Title: Matrin 3-like 1.1 isoform X1 (matr3l1.1) in Danio rerio

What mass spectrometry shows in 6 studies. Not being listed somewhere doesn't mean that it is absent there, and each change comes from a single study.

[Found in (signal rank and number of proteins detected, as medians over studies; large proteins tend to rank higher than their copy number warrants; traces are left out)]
PAC2 cells: rank 1300 of 6400 (1 study)
embryo: rank 1500 of 7700 (1 study)
larval trunk: rank 1300 of 5700 (1 study)
larva: rank 700 of 1300 (1 study)
atrium: rank 2300 of 5300 (1 study)
ventricle: rank 2400 of 5000 (1 study)
sperm: rank 2400 of 4700 (1 study)